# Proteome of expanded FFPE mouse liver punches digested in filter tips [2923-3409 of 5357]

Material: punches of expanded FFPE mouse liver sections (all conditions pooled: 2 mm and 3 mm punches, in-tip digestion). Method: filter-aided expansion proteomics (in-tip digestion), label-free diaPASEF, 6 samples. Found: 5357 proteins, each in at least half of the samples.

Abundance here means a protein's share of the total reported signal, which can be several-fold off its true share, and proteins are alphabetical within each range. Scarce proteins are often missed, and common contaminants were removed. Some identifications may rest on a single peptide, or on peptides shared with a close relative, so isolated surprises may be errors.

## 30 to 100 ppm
gene	accession	name
Adtrp	Q8C138	Androgen-dependent TFPI-regulating protein
Akt2	Q60823	RAC-beta serine/threonine-protein kinase
Alas1	Q8VC19	5-aminolevulinate synthase, non-specific, mitochondrial
Alg10b	Q3UGP8	Dol-P-Glc:Glc(2)Man(9)GlcNAc(2)-PP-Dol alpha-1,2-glucosyltransferase
Alg2	Q9DBE8	Alpha-1,3/1,6-mannosyltransferase ALG2
Anxa1	P10107	Annexin A1
Arih2	Q9Z1K6	E3 ubiquitin-protein ligase ARIH2
Arl3	Q9WUL7	ADP-ribosylation factor-like protein 3
Aspa	Q8R3P0	Aspartoacylase
Atg5	Q99J83	Autophagy protein 5
Atp9b	P98195	Probable phospholipid-transporting ATPase IIB
Atxn10	P28658	Ataxin-10
Atxn2	O70305	Ataxin-2
Baz1b	Q9Z277	Tyrosine-protein kinase BAZ1B
Bcap29	Q61334	B-cell receptor-associated protein 29
Bysl	O54825	Bystin
C1rl	Q3UZ09	Complement C1r subcomponent-like protein
Capza1	P47753	F-actin-capping protein subunit alpha-1
Carm1	Q9WVG6	Histone-arginine methyltransferase CARM1
Carnmt1	Q80UY1	Carnosine N-methyltransferase
Ccz1	Q8C1Y8	Vacuolar fusion protein CCZ1 homolog
Cd2ap	Q9JLQ0	CD2-associated protein
Chmp3	Q9CQ10	Charged multivesicular body protein 3
Ciao1	Q99KN2	Probable cytosolic iron-sulfur protein assembly protein CIAO1
Cldn1	O88551	Claudin-1
Clptm1l	Q8BXA5	Lipid scramblase CLPTM1L
Cmtr1	Q9DBC3	Cap-specific mRNA (nucleoside-2'-O-)-methyltransferase 1
Col2a1	P28481	Collagen alpha-1(II) chain
Cox7c	P17665	Cytochrome c oxidase subunit 7C, mitochondrial
Cpne2	P59108	Copine-2
Cpsf3	Q9QXK7	Cleavage and polyadenylation specificity factor subunit 3
Crebrf	Q8CDG5	CREB3 regulatory factor
Crlf3	Q9Z2L7	Cytokine receptor-like factor 3
Ctsf	Q9R013	Cathepsin F
Cwf19l1	Q8CI33	CWF19-like protein 1
Cygb	Q9CX80	Cytoglobin
Dcun1d1	Q9QZ73	DCN1-like protein 1
Ddx56	Q9D0R4	Probable ATP-dependent RNA helicase DDX56
Dmac1	Q9CQ00	Distal membrane-arm assembly complex protein 1
Dmd	P11531	Dystrophin
Eipr1	Q8K0G5	EARP and GARP complex-interacting protein 1
Elp1	Q7TT37	Elongator complex protein 1
Emc10	Q3TAS6	ER membrane protein complex subunit 10
Emc4	Q9CZX9	ER membrane protein complex subunit 4
Emg1	O35130	Ribosomal RNA small subunit methyltransferase NEP1
Esyt2	Q3TZZ7	Extended synaptotagmin-2
Exosc8	Q9D753	Exosome complex component RRP43
Fam210b	Q9D8B6	Protein FAM210B, mitochondrial
Fhip2a	Q8CDM8	FHF complex subunit HOOK interacting protein 2A
Fhod1	Q6P9Q4	FH1/FH2 domain-containing protein 1
Fnta	Q61239	Protein farnesyltransferase/geranylgeranyltransferase type-1 subunit alpha
Gm2a	Q60648	Ganglioside GM2 activator
Gnaq	P21279	Guanine nucleotide-binding protein G(q) subunit alpha
Golga4	Q91VW5	Golgin subfamily A member 4
Golim4	Q8BXA1	Golgi integral membrane protein 4
Gosr1	O88630	Golgi SNAP receptor complex member 1
Gtpbp1	O08582	GTP-binding protein 1
Gtpbp4	Q99ME9	GTP-binding protein 4
Gucy1b1	O54865	Guanylate cyclase soluble subunit beta-1
Guk1	Q64520	Guanylate kinase
Gvin1	Q80SU7	Interferon-induced very large GTPase 1
Habp4	Q9JKS5	Intracellular hyaluronan-binding protein 4
Hccs	P53702	Holocytochrome c-type synthase
Hcfc1	Q61191	Host cell factor 1
Hdac6	Q9Z2V5	Protein deacetylase HDAC6
Hdgfl2	Q3UMU9	Hepatoma-derived growth factor-related protein 2
Hmox1	P14901	Heme oxygenase 1
Hook2	Q7TMK6	Protein Hook homolog 2
Hpcal1	P62748	Hippocalcin-like protein 1
Htt	P42859	Huntingtin
Inpp5f	Q8CDA1	Phosphatidylinositide phosphatase SAC2
Irf3	P70671	Interferon regulatory factor 3
Itgb2	P11835	Integrin beta-2
Klkb1	P26262	Plasma kallikrein
Llgl2	Q3TJ91	LLGL scribble cell polarity complex component 2
Lrrc40	Q9CRC8	Leucine-rich repeat-containing protein 40
Ltn1	Q6A009	E3 ubiquitin-protein ligase listerin
Map1s	Q8C052	Microtubule-associated protein 1S
Marchf6	Q6ZQ89	E3 ubiquitin-protein ligase MARCHF6
Mbtd1	Q6P5G3	MBT domain-containing protein 1
Mgat2	Q921V5	Alpha-1,6-mannosyl-glycoprotein 2-beta-N-acetylglucosaminyltransferase
Mgat4b	Q812F8	Alpha-1,3-mannosyl-glycoprotein 4-beta-N-acetylglucosaminyltransferase B
Mkln1	O89050	Muskelin
Mospd2	Q9CWP6	Motile sperm domain-containing protein 2
Mpp1	P70290	55 kDa erythrocyte membrane protein
Mrpl13	Q9D1P0	Large ribosomal subunit protein uL13m
Mrpl32	Q9DCI9	Large ribosomal subunit protein bL32m
Msrb1	Q9JLC3	Methionine-R-sulfoxide reductase B1
mt-Nd2	P03893	NADH-ubiquinone oxidoreductase chain 2
Mtatp8	P03930	ATP synthase F(0) complex subunit 8
Mtm1	Q9Z2C5	Myotubularin
Nasp	Q99MD9	Nuclear autoantigenic sperm protein
Nherf2	Q9JHL1	Na(+)/H(+) exchange regulatory cofactor NHE-RF2
Nhp2	Q9CRB2	H/ACA ribonucleoprotein complex subunit 2
Nop9	Q8BMC4	Nucleolar protein 9
Nsun6	Q7TS68	tRNA (cytosine(72)-C(5))-methyltransferase NSUN6
Os9	Q8K2C7	Protein OS-9
Osbpl11	Q8CI95	Oxysterol-binding protein-related protein 11
Osgep	Q8BWU5	tRNA N6-adenosine threonylcarbamoyltransferase
Pak2	Q8CIN4	Serine/threonine-protein kinase PAK 2
Pcna	P17918	Proliferating cell nuclear antigen
Pde12	Q3TIU4	2',5'-phosphodiesterase 12
Pgam5	Q8BX10	Serine/threonine-protein phosphatase PGAM5, mitochondrial
Pgap1	Q3UUQ7	GPI inositol-deacylase
Pgghg	Q8BP56	Protein-glucosylgalactosylhydroxylysine glucosidase
Pigk	Q9CXY9	GPI-anchor transamidase
Pip4k2a	O70172	Phosphatidylinositol 5-phosphate 4-kinase type-2 alpha
Pla2g6	P97819	85/88 kDa calcium-independent phospholipase A2
Plin2	P43883	Perilipin-2
Ppp1r12a	Q9DBR7	Protein phosphatase 1 regulatory subunit 12A
Ppp1r21	Q3TDD9	Protein phosphatase 1 regulatory subunit 21
Ppp2r5a	Q6PD03	Serine/threonine-protein phosphatase 2A 56 kDa regulatory subunit alpha isoform
Prkab1	Q9R078	5'-AMP-activated protein kinase subunit beta-1
Prpf3	Q922U1	U4/U6 small nuclear ribonucleoprotein Prp3
Prpf38b	Q80SY5	Pre-mRNA-splicing factor 38B
Psip1	Q99JF8	PC4 and SFRS1-interacting protein
Ptk2	P34152	Focal adhesion kinase 1
Ptpn1	P35821	Tyrosine-protein phosphatase non-receptor type 1
Ptprd	Q64487	Receptor-type tyrosine-protein phosphatase delta
Pyroxd2	Q3U4I7	Pyridine nucleotide-disulfide oxidoreductase domain-containing protein 2
Ranbp2	Q9ERU9	E3 SUMO-protein ligase RanBP2
Raver1	Q9CW46	Ribonucleoprotein PTB-binding 1
Rbbp5	Q8BX09	Retinoblastoma-binding protein 5
Rbm25	B2RY56	RNA-binding protein 25
Rprd1b	Q9CSU0	Regulation of nuclear pre-mRNA domain-containing protein 1B
RtcA	Q9D7H3	RNA 3'-terminal phosphate cyclase
S100a10	P08207	Protein S100-A10
Sae1	Q9R1T2	SUMO-activating enzyme subunit 1
Sar1a	P36536	Small COPII coat GTPase SAR1A
Sars2	Q9JJL8	Serine--tRNA ligase, mitochondrial
Sco1	Q5SUC9	Protein SCO1 homolog, mitochondrial
Sco2	Q8VCL2	Protein SCO2 homolog, mitochondrial
Sdhd	Q9CXV1	Succinate dehydrogenase [ubiquinone] cytochrome b small subunit, mitochondrial
Selenop	P70274	Selenoprotein P
Shtn1	Q8K2Q9	Shootin-1
Siglec1	Q62230	Sialoadhesin
Slc44a1	Q6X893	Choline transporter-like protein 1
Slco1a4	Q9EP96	Solute carrier organic anion transporter family member 1A4
Smap2	Q7TN29	Stromal membrane-associated protein 2
Snap29	Q9ERB0	Synaptosomal-associated protein 29
Snx1	Q9WV80	Sorting nexin-1
Stat2	Q9WVL2	Signal transducer and activator of transcription 2
Stk24	Q99KH8	Serine/threonine-protein kinase 24
Stk4	Q9JI11	Serine/threonine-protein kinase 4
Sun2	Q8BJS4	SUN domain-containing protein 2
Supv3l1	Q80YD1	ATP-dependent RNA helicase SUPV3L1, mitochondrial
Swap70	Q6A028	Switch-associated protein 70
Syne2	Q6ZWQ0	Nesprin-2
Tbcd	Q8BYA0	Tubulin-specific chaperone D
Tgfbi	P82198	Transforming growth factor-beta-induced protein ig-h3
Thumpd3	P97770	tRNA (guanine(6)-N(2))-methyltransferase THUMP3
Tmed3	Q78IS1	Transmembrane emp24 domain-containing protein 3
Tmem120a	Q8C1E7	Transmembrane protein 120A
Tmtc3	Q8BRH0	Protein O-mannosyl-transferase TMTC3
Tpm2	P58774	Tropomyosin beta chain
Trmt6	Q8CE96	tRNA (adenine(58)-N(1))-methyltransferase non-catalytic subunit TRM6
Trnt1	Q8K1J6	CCA tRNA nucleotidyltransferase 1, mitochondrial
Ttc1	Q91Z38	Tetratricopeptide repeat protein 1
Tubgcp2	Q921G8	Gamma-tubulin complex component 2
Vars2	Q3U2A8	Valine--tRNA ligase, mitochondrial
Vps18	Q8R307	Vacuolar protein sorting-associated protein 18 homolog
Vti1b	O88384	Vesicle transport through interaction with t-SNAREs homolog 1B
Wdr26	Q8C6G8	WD repeat-containing protein 26
Wdr43	Q6ZQL4	WD repeat-containing protein 43
Wdr91	Q7TMQ7	WD repeat-containing protein 91
Xab2	Q9DCD2	Pre-mRNA-splicing factor SYF1
Xirp1	O70373	Xin actin-binding repeat-containing protein 1
Xylt2	Q9EPL0	Xylosyltransferase 2
Ykt6	Q9CQW1	Synaptobrevin homolog YKT6
Zc3hav1	Q3UPF5	Zinc finger CCCH-type antiviral protein 1
Zfyve1	Q810J8	Zinc finger FYVE domain-containing protein 1

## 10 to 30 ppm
gene	protein id	description
Aak1	Q3UHJ0	AP2-associated protein kinase 1
Abca8b	Q8K440	ABC-type organic anion transporter ABCA8B
Abcg5	Q99PE8	ATP-binding cassette sub-family G member 5
Abraxas2	Q3TCJ1	BRISC complex subunit Abraxas 2
Actn2	Q9JI91	Alpha-actinin-2
Acyp1	P56376	Acylphosphatase-1
Afg1l	Q3V384	AFG1-like ATPase
Afg2a	Q3UMC0	ATPase family gene 2 protein homolog A
Ago2	Q8CJG0	Protein argonaute-2
Akap9	Q70FJ1	A-kinase anchor protein 9
Ankzf1	Q80UU1	tRNA endonuclease ANKZF1
Appl1	Q8K3H0	DCC-interacting protein 13-alpha
Arfgap3	Q9D8S3	ADP-ribosylation factor GTPase-activating protein 3
Arhgef40	Q3UPH7	Rho guanine nucleotide exchange factor 40
Arih1	Q9Z1K5	E3 ubiquitin-protein ligase ARIH1
Armc6	Q8BNU0	Armadillo repeat-containing protein 6
Arrb2	Q91YI4	Beta-arrestin-2
Asah2	Q9JHE3	Neutral ceramidase
Ascc1	Q9D8Z1	Activating signal cointegrator 1 complex subunit 1
Asrgl1	Q8C0M9	Isoaspartyl peptidase/L-asparaginase
Atp5if1	O35143	ATPase inhibitor, mitochondrial
B4galnt1	Q09200	Beta-1,4 N-acetylgalactosaminyltransferase 1
Bag1	Q60739	BAG family molecular chaperone regulator 1
Baiap2l1	Q9DBJ3	BAR/IMD domain-containing adapter protein 2-like 1
Bccip	Q9CWI3	BRCA2 and CDKN1A-interacting protein
Bckdk	O55028	Branched-chain alpha-ketoacid dehydrogenase kinase
Bgn	P28653	Biglycan
Bola2	Q8BGS2	BolA-like protein 2
Brk1	Q91VR8	Protein BRICK1
C5	P06684	Complement C5
C9	P06683	Complement component C9
Capg	P24452	Macrophage-capping protein
Cbr3	Q8K354	Carbonyl reductase [NADPH] 3
Ccdc124	Q9D8X2	Coiled-coil domain-containing protein 124
Cd36	Q08857	Platelet glycoprotein 4
Cd47	Q61735	Leukocyte surface antigen CD47
Cdc5l	Q6A068	Cell division cycle 5-like protein
Cdc73	Q8JZM7	Parafibromin
Cert1	Q9EQG9	Ceramide transfer protein
Cfi	Q61129	Complement factor I
Chchd1	Q9CQA6	Small ribosomal subunit protein mS37
Chtop	Q9CY57	Chromatin target of PRMT1 protein
Cilp2	D3Z7H8	Cartilage intermediate layer protein 2
Cisd2	Q9CQB5	CDGSH iron-sulfur domain-containing protein 2
Cisd3	B1AR13	CDGSH iron-sulfur domain-containing protein 3, mitochondrial
Cldn3	Q9Z0G9	Claudin-3
Cmc2	Q8K199	COX assembly mitochondrial protein 2 homolog
Cnot9	Q9JKY0	CCR4-NOT transcription complex subunit 9
Cnpy4	Q8BQ47	Protein canopy homolog 4
Cog1	Q9Z160	Conserved oligomeric Golgi complex subunit 1
Copz1	P61924	Coatomer subunit zeta-1
Cpsf7	Q8BTV2	Cleavage and polyadenylation specificity factor subunit 7
Crls1	Q80ZM8	Cardiolipin synthase (CMP-forming)
Crocc	Q8CJ40	Rootletin
Csnk1g3	Q8C4X2	Casein kinase I isoform gamma-3
Ctsl	P06797	Procathepsin L
Cul4b	A2A432	Cullin-4B
Cxadr	P97792	Coxsackievirus and adenovirus receptor homolog
Cybc1	Q3TYS2	Cytochrome b-245 chaperone 1
Cyp26a1	O55127	Cytochrome P450 26A1
Cyp27b1	O35084	25-hydroxyvitamin D-1 alpha hydroxylase, mitochondrial
Ddx47	Q9CWX9	Probable ATP-dependent RNA helicase DDX47
Dennd4c	A6H8H2	DENN domain-containing protein 4C
Dguok	Q9QX60	Deoxyguanosine kinase, mitochondrial
Dhrs13	Q5SS80	Dehydrogenase/reductase SDR family member 13
Dis3	Q9CSH3	Exosome complex exonuclease RRP44
Dnajb4	Q9D832	DnaJ homolog subfamily B member 4
Dnajc10	Q9DC23	DnaJ homolog subfamily C member 10
Dnajc5	P60904	DnaJ homolog subfamily C member 5
Dnph1	Q80VJ3	5-hydroxymethyl-dUMP N-hydrolase
Dock6	Q8VDR9	Dedicator of cytokinesis protein 6
Dpy19l3	Q71B07	Protein C-mannosyl-transferase DPY19L3
Dtd1	Q9DD18	D-aminoacyl-tRNA deacylase 1
Dtnbp1	Q91WZ8	Dysbindin
Dync1li2	Q6PDL0	Cytoplasmic dynein 1 light intermediate chain 2
Dysf	Q9ESD7	Dysferlin
Efr3a	Q8BG67	Protein EFR3 homolog A
Eif2ak2	Q03963	Interferon-induced, double-stranded RNA-activated protein kinase
Eif4g3	Q80XI3	Eukaryotic translation initiation factor 4 gamma 3
Elmo3	Q8BYZ7	Engulfment and cell motility protein 3
Eno2	P17183	Gamma-enolase
Enpp3	Q6DYE8	Ectonucleotide pyrophosphatase/phosphodiesterase family member 3
Etfbkmt	Q80ZM3	Electron transfer flavoprotein beta subunit lysine methyltransferase
Exoc7	O35250	Exocyst complex component 7
F12	Q80YC5	Coagulation factor XII
F5	O88783	Coagulation factor V
Fabp7	P51880	Fatty acid-binding protein, brain
Fam83h	Q148V8	Protein FAM83H
Fam91a1	Q3UVG3	Protein FAM91A1
Fars2	Q99M01	Phenylalanine--tRNA ligase, mitochondrial
Fbxw11	Q5SRY7	F-box/WD repeat-containing protein 11
Fdx2	Q9CPW2	Ferredoxin-2, mitochondrial
Fip1l1	Q9D824	Pre-mRNA 3'-end-processing factor FIP1
Flt1	P35969	Vascular endothelial growth factor receptor 1
Fn3k	Q9ER35	Fructosamine-3-kinase
Gabarapl1	Q8R3R8	Gamma-aminobutyric acid receptor-associated protein-like 1
Galnt2	Q6PB93	Polypeptide N-acetylgalactosaminyltransferase 2
Gatad2a	Q8CHY6	Transcriptional repressor p66 alpha
Gatb	Q99JT1	Glutamyl-tRNA(Gln) amidotransferase subunit B, mitochondrial
Gnpda1	O88958	Glucosamine-6-phosphate deaminase 1
Gpaa1	Q9WTK3	GPI-anchor transamidase component GPAA1
Grsf1	Q8C5Q4	G-rich sequence factor 1
Gse1	Q3U3C9	Genetic suppressor element 1
Hacd2	Q9D3B1	Very-long-chain (3R)-3-hydroxyacyl-CoA dehydratase 2
Hamp	Q9EQ21	Hepcidin
Heatr3	Q8BQM4	HEAT repeat-containing protein 3
Hectd3	Q3U487	E3 ubiquitin-protein ligase HECTD3
Hip1r	Q9JKY5	Huntingtin-interacting protein 1-related protein
Hmgn2	P09602	Non-histone chromosomal protein HMG-17
Hspa14	Q99M31	Heat shock 70 kDa protein 14
Hus1	Q8BQY8	Checkpoint protein HUS1
Ighg1	P01868	Ig gamma-1 chain C region secreted form
Ik	Q9Z1M8	Protein Red
Ints1	Q6P4S8	Integrator complex subunit 1
Ints10	Q8K2A7	Integrator complex subunit 10
Ints11	Q9CWS4	Integrator complex subunit 11
Ipo11	Q8K2V6	Importin-11
Irak4	Q8R4K2	Interleukin-1 receptor-associated kinase 4
Isca2	Q9DCB8	Iron-sulfur cluster assembly 2 homolog, mitochondrial
Itch	Q8C863	E3 ubiquitin-protein ligase Itchy
Itih3	Q61704	Inter-alpha-trypsin inhibitor heavy chain H3
Kank2	Q8BX02	KN motif and ankyrin repeat domain-containing protein 2
Kgd4	Q9CQX8	Alpha-ketoglutarate dehydrogenase component 4
Kif1c	O35071	Kinesin-like protein KIF1C
Ktn1	Q61595	Kinectin
Lamb2	Q61292	Laminin subunit beta-2
Lamtor1	Q9CQ22	Ragulator complex protein LAMTOR1
Lancl2	Q9JJK2	LanC-like protein 2
Lars2	Q8VDC0	Probable leucine--tRNA ligase, mitochondrial
Lbr	Q3U9G9	Delta(14)-sterol reductase LBR
Lifr	P42703	Leukemia inhibitory factor receptor
Lipe	P54310	Hormone-sensitive lipase
Lsg1	Q3UM18	Large subunit GTPase 1 homolog
Luc7l	Q9CYI4	Putative RNA-binding protein Luc7-like 1
Man2b2	O54782	Epididymis-specific alpha-mannosidase
Map2	P20357	Microtubule-associated protein 2
Map3k20	Q9ESL4	Mitogen-activated protein kinase kinase kinase 20
Me2	Q99KE1	NAD-dependent malic enzyme, mitochondrial
Mef2a	Q60929	Myocyte-specific enhancer factor 2A
Mid1ip1	Q9CQ20	Mid1-interacting protein 1
Mon1a	Q6PDG8	Vacuolar fusion protein MON1 homolog A
Mpv17	P19258	Mitochondrial inner membrane protein Mpv17
Mrpl16	Q99N93	Large ribosomal subunit protein uL16m
Mrpl2	Q9D773	Large ribosomal subunit protein uL2m
Mrpl27	Q99N92	Large ribosomal subunit protein bL27m
Mrpl40	Q9Z2Q5	Large ribosomal subunit protein mL40
Mrpl47	Q8K2Y7	Large ribosomal subunit protein uL29m
Mrpl48	Q8JZS9	Large ribosomal subunit protein mL48
Mrps12	O35680	Small ribosomal subunit protein uS12m
Mrps18b	Q99N84	Small ribosomal subunit protein mS40
Msmo1	Q9CRA4	Methylsterol monooxygenase 1
Msrb2	Q78J03	Methionine-R-sulfoxide reductase B2, mitochondrial
Mt-Cyb	P00158	Cytochrome b
Mtatp6	P00848	ATP synthase F(0) complex subunit a
Mtmr10	Q7TPM9	Myotubularin-related protein 10
Mup4	P11590	Major urinary protein 4
Mvk	Q9R008	Mevalonate kinase
Myo1e	E9Q634	Unconventional myosin-Ie
Myrf	Q3UR85	Myelin regulatory factor
Naa10	Q9QY36	N-alpha-acetyltransferase 10
Naa16	Q9DBB4	N-alpha-acetyltransferase 16, NatA auxiliary subunit
Nanp	Q9CPT3	N-acylneuraminate-9-phosphatase
Nap1l1	P28656	Nucleosome assembly protein 1-like 1
Nat8	Q9JIY7	N-acetyltransferase 8
Nat9	Q3UG98	Alpha/beta-tubulin-N-acetyltransferase 9
Ncoa5	Q91W39	Nuclear receptor coactivator 5
Ndufaf3	Q9JKL4	NADH dehydrogenase [ubiquinone] 1 alpha subcomplex assembly factor 3
Ndufaf6	A2AIL4	NADH dehydrogenase (ubiquinone) complex I, assembly factor 6
Nectin2	P32507	Nectin-2
Nenf	Q9CQ45	Neudesin
Neo1	P97798	Neogenin
Neu1	O35657	Sialidase-1
Nfic	P70255	Nuclear factor 1 C-type
Ninj1	O70131	Ninjurin-1
Notch1	Q01705	Neurogenic locus notch homolog protein 1
Nrde2	Q80XC6	Nuclear exosome regulator NRDE2
Nub1	P54729	NEDD8 ultimate buster 1
Nubp2	Q9R061	Cytosolic Fe-S cluster assembly factor NUBP2
Nucb2	P81117	Nucleobindin-2
Nup133	Q8R0G9	Nuclear pore complex protein Nup133
Nup210	Q9QY81	Nuclear pore membrane glycoprotein 210
Nup98	Q6PFD9	Nuclear pore complex protein Nup98-Nup96
Ogfod3	Q9D136	2-oxoglutarate and iron-dependent oxygenase domain-containing protein 3
Ogfr	Q99PG2	Opioid growth factor receptor
Ormdl2	Q9CQZ0	ORM1-like protein 2
Otud4	B2RRE7	OTU domain-containing protein 4
Pafah1b3	Q61205	Platelet-activating factor acetylhydrolase IB subunit alpha1
Pank1	Q8K4K6	Pantothenate kinase 1
Parg	O88622	Poly(ADP-ribose) glycohydrolase
Parp14	Q2EMV9	Protein mono-ADP-ribosyltransferase PARP14
Paxx	Q8K0Y7	Protein PAXX
Pbdc1	Q9D0B6	Protein PBDC1
Pck2	Q8BH04	Phosphoenolpyruvate carboxykinase [GTP], mitochondrial
Pdcd5	P56812	Programmed cell death protein 5
Pde4dip	Q80YT7	Myomegalin
Pds5a	Q6A026	Sister chromatid cohesion protein PDS5 homolog A
Pds5b	Q4VA53	Sister chromatid cohesion protein PDS5 homolog B
Pfdn1	Q9CWM4	Prefoldin subunit 1
Pfdn5	Q9WU28	Prefoldin subunit 5
Pfdn6	Q03958	Prefoldin subunit 6
Pglyrp2	Q8VCS0	N-acetylmuramoyl-L-alanine amidase
Pik3r4	Q8VD65	Phosphoinositide 3-kinase regulatory subunit 4
Pin4	Q9CWW6	Peptidyl-prolyl cis-trans isomerase NIMA-interacting 4
Pisd	Q8BSF4	Phosphatidylserine decarboxylase proenzyme, mitochondrial
Pitpnc1	Q8K4R4	Cytoplasmic phosphatidylinositol transfer protein 1
Plcg1	Q62077	1-phosphatidylinositol 4,5-bisphosphate phosphodiesterase gamma-1
Plekha6	Q7TQG1	Pleckstrin homology domain-containing family A member 6
Pnkp	Q9JLV6	Bifunctional polynucleotide phosphatase/kinase
Ppfibp2	O35711	Liprin-beta-2
Ppp2r5e	Q61151	Serine/threonine-protein phosphatase 2A 56 kDa regulatory subunit epsilon isoform
Ppp4r2	Q0VGB7	Serine/threonine-protein phosphatase 4 regulatory subunit 2
Ppp4r3a	Q6P2K6	Serine/threonine-protein phosphatase 4 regulatory subunit 3A
Prelp	Q9JK53	Prolargin
Prmt9	Q3U3W5	Protein arginine N-methyltransferase 9
Prorsd1	Q9D820	Prolyl-tRNA synthetase associated domain-containing protein 1
Prpf4	Q9DAW6	U4/U6 small nuclear ribonucleoprotein Prp4
Prrc1	Q3UPH1	Protein PRRC1
Prrc2c	Q3TLH4	Protein PRRC2C
Prune1	Q8BIW1	Exopolyphosphatase PRUNE1
Psph	Q99LS3	Phosphoserine phosphatase
Ptdss1	Q99LH2	Phosphatidylserine synthase 1
Ptgr1	Q91YR9	Prostaglandin reductase 1
Pum1	Q80U78	Pumilio homolog 1
Pygb	Q8CI94	Glycogen phosphorylase, brain form
Qrsl1	Q9CZN8	Glutamyl-tRNA(Gln) amidotransferase subunit A, mitochondrial
Rab3gap1	Q80UJ7	Rab3 GTPase-activating protein catalytic subunit
Rab5b	P61021	Ras-related protein Rab-5B
Rabep1	O35551	Rab GTPase-binding effector protein 1
Rabggtb	P53612	Geranylgeranyl transferase type-2 subunit beta
Rabl6	Q5U3K5	Rab-like protein 6
Raly	Q64012	RNA-binding protein Raly
Rars2	Q3U186	Probable arginine--tRNA ligase, mitochondrial
Rasip1	Q3U0S6	Ras-interacting protein 1
Rbm10	Q99KG3	RNA-binding protein 10
Rbm19	Q8R3C6	Probable RNA-binding protein 19
Rbm22	Q8BHS3	Pre-mRNA-splicing factor RBM22
Rbm26	Q6NZN0	RNA-binding protein 26
Rdh14	Q9ERI6	Retinol dehydrogenase 14
Relch	Q148V7	RAB11-binding protein RELCH
Rfx5	Q9JL61	DNA-binding protein Rfx5
Rheb	Q921J2	GTP-binding protein Rheb
Ripk1	Q60855	Receptor-interacting serine/threonine-protein kinase 1
Rmnd1	Q8CI78	Required for meiotic nuclear division protein 1 homolog
Rnaset2a	C0HKG5	Ribonuclease T2-A
Rnmt	Q9D0L8	mRNA cap guanine-N(7) methyltransferase
Rpl39	P62892	Large ribosomal subunit protein eL39
Rps6kb2	Q9Z1M4	Ribosomal protein S6 kinase beta-2
Rpusd3	Q14AI6	Mitochondrial mRNA pseudouridine synthase Rpusd3
Rragc	Q99K70	Ras-related GTP-binding protein C
Rrp12	Q6P5B0	RRP12-like protein
Rrp9	Q91WM3	U3 small nucleolar RNA-interacting protein 2
Rrs1	Q9CYH6	Ribosome biogenesis regulatory protein homolog
Rufy1	Q8BIJ7	RUN and FYVE domain-containing protein 1
Rwdd1	Q9CQK7	RWD domain-containing protein 1
Sbf1	Q6ZPE2	Myotubularin-related protein 5
Scamp1	Q8K021	Secretory carrier-associated membrane protein 1
Sclt1	G5E861	Sodium channel and clathrin linker 1
Scrib	Q80U72	Protein scribble homolog
Sdr42e1	Q9D665	Short-chain dehydrogenase/reductase family 42E member 1
Serping1	P97290	Plasma protease C1 inhibitor
Sf3b4	Q8QZY9	Splicing factor 3B subunit 4
Sigirr	Q9JLZ8	Single Ig IL-1-related receptor
Skp1	Q9WTX5	S-phase kinase-associated protein 1
Slc16a1	P53986	Monocarboxylate transporter 1
Slc2a1	P17809	Solute carrier family 2, facilitated glucose transporter member 1
Slco2a1	Q9EPT5	Solute carrier organic anion transporter family member 2A1
Sltm	Q8CH25	SAFB-like transcription modulator
Smarca2	Q6DIC0	SWI/SNF-related matrix-associated actin-dependent regulator of chromatin subfamily A member 2
Smo	P56726	Protein smoothened
Snrpf	P62307	Small nuclear ribonucleoprotein F
Sod3	O09164	Extracellular superoxide dismutase [Cu-Zn]
Sorbs3	Q9R1Z8	Vinexin
Ssr1	Q9CY50	Translocon-associated protein subunit alpha
Stat6	P52633	Signal transducer and transcription activator 6
Strn3	Q9ERG2	Striatin-3
Stx4	P70452	Syntaxin-4
Sumo2	P61957	Small ubiquitin-related modifier 2
Svil	Q8K4L3	Supervillin
Syap1	Q9D5V6	Synapse-associated protein 1
Taf6	Q62311	Transcription initiation factor TFIID subunit 6
Tbc1d17	Q8BYH7	TBC1 domain family member 17
Tbc1d8b	A3KGB4	TBC1 domain family member 8B
Tcf25	Q8R3L2	Ribosome quality control complex subunit TCF25
Tdrd7	Q8K1H1	Tudor domain-containing protein 7
Tfrc	Q62351	Transferrin receptor protein 1
Tmem106b	Q80X71	Transmembrane protein 106B
Tmem126b	Q9D1R1	Complex I assembly factor TMEM126B, mitochondrial
Tmem160	Q9D938	Transmembrane protein 160
Tmem43	Q9DBS1	Transmembrane protein 43
Tnni2	P13412	Troponin I, fast skeletal muscle
Tns2	Q8CGB6	Tensin-2
Tom1l1	Q923U0	TOM1-like protein 1
Trim14	Q8BVW3	Tripartite motif-containing protein 14
Triobp	Q99KW3	TRIO and F-actin-binding protein
Trip10	Q8CJ53	Cdc42-interacting protein 4
Ttyh2	Q3TH73	Protein tweety homolog 2
Txlna	Q6PAM1	Alpha-taxilin
Txndc15	Q6P6J9	Thioredoxin domain-containing protein 15
Ube2g2	P60605	Ubiquitin-conjugating enzyme E2 G2
Ucp3	P56501	Putative mitochondrial transporter UCP3
Uqcc1	Q9CWU6	Ubiquinol-cytochrome c reductase complex assembly factor 1
Usp8	Q80U87	Ubiquitin carboxyl-terminal hydrolase 8
Vps52	Q8C754	Vacuolar protein sorting-associated protein 52 homolog
Wdr13	Q91V09	WD repeat-containing protein 13
Wdr6	Q99ME2	tRNA (34-2'-O)-methyltransferase regulator WDR6
Wdr7	Q920I9	WD repeat-containing protein 7
Wdtc1	Q80ZK9	WD and tetratricopeptide repeats protein 1
Wwox	Q91WL8	WW domain-containing oxidoreductase
Xpo5	Q924C1	Exportin-5
Xrcc1	Q60596	DNA repair protein XRCC1
Xrcc6	P23475	X-ray repair cross-complementing protein 6
Ybey	Q8CAV0	Endoribonuclease YbeY
Znf451	Q8C0P7	E3 SUMO-protein ligase ZNF451
Znf687	Q9D2D7	Zinc finger protein 687
Znfx1	Q8R151	NFX1-type zinc finger-containing protein 1
Zpr1	Q62384	Zinc finger protein ZPR1